# EPHX1 – Epoxide hydrolase in Bos taurus

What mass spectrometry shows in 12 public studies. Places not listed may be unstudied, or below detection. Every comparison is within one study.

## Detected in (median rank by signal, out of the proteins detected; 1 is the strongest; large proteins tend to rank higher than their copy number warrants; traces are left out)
• anterior pituitary — rank 120 of 3800 (1 study)
• kidney — rank 240 of 5200 (1 study)
• arcuate nucleus — rank 260 of 4300 (1 study)
• submandibular gland — rank 240 of 3100 (1 study)
• rumen epithelium — rank 280 of 3000 (1 study)
• corpus luteum — rank 860 of 1700 (1 study)
• cumulus cells — rank 1500 of 2100 (1 study)
• testis — rank 2600 of 4400 (1 study)

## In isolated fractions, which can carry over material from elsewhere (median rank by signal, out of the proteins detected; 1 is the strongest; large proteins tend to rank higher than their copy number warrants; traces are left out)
• liver, membranes — rank 6 of 1000 (1 study)
• rod outer segments, membranes — rank 420 of 2900 (1 study)
• heart, mitochondria — rank 640 of 3500 (1 study)

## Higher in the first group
• estrous cycle day 8-12 vs day 5-7 [corpus luteum of German Fleckvieh dairy cows]: 2.6× (n=8)
• pregnancy month >7 vs month 1-2 [corpus luteum of German Fleckvieh dairy cows]: 2.8× (n=8)
• conventional differentiation medium vs undifferentiated myoblasts in myoblast medium [primary bovine myoblast lines derived from skeletal muscle and expanded in culture]: 2.5× (n=2)